# Mus musculus Glipr1l2 – GLIPR1-like protein 2 [Q9CQ35]

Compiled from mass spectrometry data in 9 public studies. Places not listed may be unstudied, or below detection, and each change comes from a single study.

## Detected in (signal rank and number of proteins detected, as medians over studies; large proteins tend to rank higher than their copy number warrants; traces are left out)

- sperm	#480 of 4200 (3 studies, 280 to 1600)
- round spermatids	#2400 of 5200 (1 study)
- testis	#2600 of 5200 (3 studies, 1900 to 2800)

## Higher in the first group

- early pachytene vs zygotene spermatocytes — sorted male germ cells from mouse testis — 6.8-fold (n=3)

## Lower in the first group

- Tmem232 knockout vs wild type — sperm from the cauda epididymis of 8-week-old male mice — 2.1-fold (n=3)
- Mov10l1 conditional knockout vs littermate control — testes of adult mice — 3.6-fold (n=5)